Ixodes ricinus putative rho guanine nucleotide exchange factor cdep (A0A131XZG4)

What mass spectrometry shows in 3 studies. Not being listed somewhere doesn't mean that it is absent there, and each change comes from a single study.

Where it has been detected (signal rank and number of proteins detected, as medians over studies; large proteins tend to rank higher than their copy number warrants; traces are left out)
- midgut  no. 140 of 800 (3 studies, 95 to 300)

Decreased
- midgut of adult female Ixodes ricinus ticks; 1 day of feeding vs unfed: 5.9-fold (n=3)
- midgut of adult female Ixodes ricinus ticks; 3 days of feeding vs unfed: 9.8-fold (n=3)
- midgut of adult female Ixodes ricinus ticks; 5 days of feeding vs unfed: 12-fold (n=3)
- midgut of adult female Ixodes ricinus ticks; 4 days after detachment vs unfed: 14-fold (n=3); this study has 2 more such comparisons